**MCEMP1 Mast cell-expressed membrane protein 1, Homo sapiens**

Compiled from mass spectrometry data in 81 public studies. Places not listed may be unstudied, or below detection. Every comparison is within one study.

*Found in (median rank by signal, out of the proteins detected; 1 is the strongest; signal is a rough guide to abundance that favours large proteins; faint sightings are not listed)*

• blood neutrophils — rank 380 of 3800 (9 studies, middle half 210 to 460)
• neutrophils — rank 360 of 2900 (5 studies, 150 to 1100)
• vertebra — rank 860 of 5700 (1 study)
• pelvis — rank 880 of 5400 (1 study)
• low-density neutrophils — rank 890 of 3200 (1 study)
• vertebra bone marrow — rank 1200 of 5400 (1 study)
• uterine fluid — rank 1100 of 2400 (1 study)
• SIG-M5 cells — rank 1800 of 5800 (1 study)
• pelvis bone marrow — rank 1700 of 5500 (1 study)
• blood — rank 1400 of 3400 (1 study)
• skull — rank 1600 of 4200 (2 studies, 1000 to 2200)
• monocytes — rank 1400 of 3000 (3 studies, 1000 to 2100)
• ML-2 cells — rank 2200 of 5800 (1 study)
• platelets — rank 1700 of 3500 (3 studies, 1700 to 2400)
• thrombus — rank 1400 of 2300 (1 study)
• peripheral blood mononuclear cells — rank 2400 of 6300 (3 studies, 1500 to 3700)
• synovial fibroblasts — rank 1500 of 2200 (1 study)
• NB4 cells — rank 2000 of 3800 (1 study)
• THP-1 macrophages — rank 2300 of 4900 (3 studies, 2100 to 2500)
• 3D bone model — rank 1900 of 3300 (1 study)
• OCI-AML3 cells — rank 2400 of 5200 (2 studies, 1800 to 3100)
• bronchoalveolar lavage fluid — rank 2300 of 4600 (1 study)
• THP-1 cells — rank 2500 of 5100 (9 studies, middle half 2100 to 3200)
• kidney — rank 1900 of 2900 (1 study)
• skull bone marrow — rank 2300 of 4300 (1 study)
• THP-1 cells (Homo sapiens with Semliki Forest virus) — rank 2600 of 4900 (1 study)
• skin — rank 2200 of 3400 (1 study)
• peripheral blood AML blasts — rank 2800 of 5500 (1 study)
• SKM-1 cells — rank 3100 of 6000 (1 study)
• occipital artery — rank 2600 of 4200 (1 study)
• U-937 cells — rank 2800 of 4800 (4 studies, 1500 to 4000)
• PL-21 cells — rank 3100 of 5700 (1 study)
• U1 cells (Homo sapiens with Human immunodeficiency virus 1) — rank 3300 of 6400 (1 study)
• Mono-Mac-6 cells — rank 3300 of 6000 (1 study)
• peripheral blood leukemia cells — rank 3200 of 5600 (2 studies, 3000 to 3400)
• AML cells — rank 3500 of 6300 (2 studies)
• monocyte-derived macrophages — rank 2900 of 4300 (3 studies, 1300 to 2900)
• pancreatic tumor — rank 4100 of 7600 (1 study)
• lung — rank 4000 of 7300 (2 studies, 3000 to 5000)
• colon — rank 3300 of 4800 (1 study)
• MM6 cells — rank 3900 of 5900 (1 study)
• OCI-AML2 cells — rank 3900 of 6100 (1 study)
• MV4-11 cells — rank 4600 of 8100 (2 studies, 3800 to 5400)
• melanoma — rank 4500 of 7300 (1 study)
• A673 cells — rank 4300 of 6300 (1 study)
• CD34+ hematopoietic stem/progenitor cells — rank 4600 of 7000 (1 study)
• mobilized peripheral blood CD34+ cells — rank 5300 of 8300 (1 study)
• head and neck squamous cell carcinoma tumor — rank 5600 of 9200 (1 study)

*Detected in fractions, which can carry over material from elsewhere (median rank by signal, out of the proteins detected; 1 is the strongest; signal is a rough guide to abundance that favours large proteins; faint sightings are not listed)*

• THP-1 cells, cell surface — rank 49 of 540 (1 study)
• monocytes, cell surface — rank 99 of 500 (1 study)
• saliva, extracellular vesicles — rank 330 of 1100 (1 study)

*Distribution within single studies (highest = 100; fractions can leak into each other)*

• Kupffer cells 100
• SIG-M5 cells 100, ML-2 cells 92, SKM-1 cells 50, OCI-AML3 cells 48, down to MV4-11 cells 5
• SEM cells 100, Kasumi-10 cells 39, COG-LL-355h cells 31, ALL-PO cells 27, down to NALM-6 cells 10

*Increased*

• purified blood neutrophil granulocytes from humans | leukocyte adhesion deficiency vs healthy | 1.6-fold (n=3)
• sonicate fluid from arthroplasty components removed at revision surgery from people | periprosthetic joint infection vs non-infectious arthroplasty failure | 2.7-fold (n=24)
• human U1 promonocytic cells latently infected with HIV-1 | prostratin vs untreated | 2.3-fold (n=3)

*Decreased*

• FACS-sorted erythroid cells from in vitro differentiation of human CD34+ hematopoietic stem and progenitor cells | polychromatophilic stage vs late basophilic stage | quantified only in LBaso (n=4)
• monocyte-derived myeloid cells from healthy human blood donors vs monocytes from healthy human blood donors | M1 macrophages vs monocytes | quantified only in Monocytes (n=3)
• extracellular vesicles secreted by human MOLM-14 acute myeloid leukemia cells | 100 nM crenolanib vs DMSO control | 1.9-fold (n=3)
• extracellular vesicles secreted by human MOLM-14 acute myeloid leukemia cells | 10 nM crenolanib plus 50 nM HPI-1 vs DMSO control | 1.6-fold (n=3)
• surface proteins of human monocyte-derived macrophages differentiated in culture from CD14+ blood monocytes | interferon gamma (M1 polarisation) vs M-CSF-only control | 8.9-fold (n=2)
• sputum of adults and adolescents | primary ciliary dyskinesia vs cystic fibrosis before therapy | 3-fold (n=29)
• sputum of people with cystic fibrosis | ELX/TEZ/IVA treatment vs baseline before treatment | 2.1-fold (n=23)
• PMA-differentiated human THP-1 macrophages vs human THP-1 cells | PMA-differentiated M0 macrophages vs undifferentiated THP-1 monocytes | 1.9-fold (n=3)

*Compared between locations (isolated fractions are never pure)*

• Homo sapiens | low-density vs normal-density neutrophils, both from G-CSF-treated donors | 2.3-fold lower (n=6)
• Homo sapiens | monocytes vs CD8+ T cells | quantified only in Monocytes (n=4)

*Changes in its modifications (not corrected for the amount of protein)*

• Y38 phosphorylation (Q8IX19): washed blood platelets from healthy adult volunteers | CRP-XL (10 µg/ml, 5 min) vs resting | 2.7-fold higher (n=5)
• Y38 tyrosine phosphorylation (Q8IX19): human DOHH2 B-cell lymphoma cells | CSK inhibitor (15 min) vs DMSO | 3.4-fold higher (n=3)
• Y38 tyrosine phosphorylation (Q8IX19): human DOHH2 B-cell lymphoma cells | CSK inhibitor (120 min) vs DMSO | 1.9-fold higher (n=3)